# Bacillus subtilis yitS – DegV domain-containing protein YitS

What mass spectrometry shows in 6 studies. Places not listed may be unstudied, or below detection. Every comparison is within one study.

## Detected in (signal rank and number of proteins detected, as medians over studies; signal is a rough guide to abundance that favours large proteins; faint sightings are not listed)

spores | rank 520 of 1300 (1 study)
pellicle biofilm | rank 980 of 2500 (1 study)
spores and germinating cells | rank 930 of 1500 (1 study)
cultured cells | rank 1200 of 2000 (2 studies, 870 to 1500)

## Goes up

3% ethanol (60 min) vs untreated, in rsbRA/rsbS stop-codon strain [Bacillus subtilis PY79 cells with stop codons in rsbRA and rsbS and deletion of other stressosome components]: 1.6x (n=3)
transition phase vs late exponential phase, wild type [Bacillus subtilis 168 cells grown in LB]: quantified only in WT transition (n=4)
20 h vs 8 h of biofilm growth [pellicle biofilm of Bacillus subtilis NCIB 3610]: 1.7x (n=3)
32 h vs 8 h of biofilm growth [pellicle biofilm of Bacillus subtilis NCIB 3610]: 2x (n=3)